## Sus scrofa MINK1 Misshapen like kinase 1 [A0A286ZWA4]

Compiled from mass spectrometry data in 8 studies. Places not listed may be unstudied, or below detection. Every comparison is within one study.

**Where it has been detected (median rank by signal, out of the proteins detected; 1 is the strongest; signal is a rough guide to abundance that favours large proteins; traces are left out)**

* cerebral cortex; rank 1100 of 4600 (1 study)
* duodenum; rank 1100 of 3500 (1 study)
* ileum; rank 1200 of 3300 (1 study)
* jejunum; rank 1200 of 3500 (1 study)
* caudate nucleus; rank 1800 of 5100 (1 study)
* peripheral blood mononuclear cells; rank 2000 of 2800 (1 study)
* pancreas; rank 3100 of 6900 (1 study)
* lung; rank 2900 of 4600 (1 study)
* pancreatic ductal organoids; rank 4200 of 8300 (1 study)
* anterior pituitary cells; rank 4000 of 6400 (1 study)
* liver; rank 3900 of 5600 (1 study)